== VPS37B (Uncharacterized protein), Gallus gallus ==

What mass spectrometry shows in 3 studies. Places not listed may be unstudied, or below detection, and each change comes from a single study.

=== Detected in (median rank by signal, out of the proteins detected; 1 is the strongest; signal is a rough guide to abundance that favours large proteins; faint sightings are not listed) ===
- DT40 cells — rank 2000 of 6100 (1 study)
- brain — rank 3700 of 6300 (1 study)
- midbrain — rank 3900 of 5800 (1 study)